# Lactate and TCA cycle acids in untreated gasdermin D knockout mouse bone marrow-derived macrophages

Bone marrow-derived macrophages from mice lacking gasdermin D, the pore-forming executor of pyroptosis, were cultured without a stimulus. Lactate and TCA cycle acids were measured by targeted triple-quadrupole LC-MS/MS after cold methanol extraction.

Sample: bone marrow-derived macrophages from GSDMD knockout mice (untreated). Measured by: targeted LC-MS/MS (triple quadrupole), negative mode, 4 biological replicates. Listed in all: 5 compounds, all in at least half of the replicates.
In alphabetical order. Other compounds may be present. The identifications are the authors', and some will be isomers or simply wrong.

Citric acid or Isocitric acid
Fumaric acid
Lactic acid
Malic acid
Succinic acid

Citrate and isocitrate are reported as one combined value.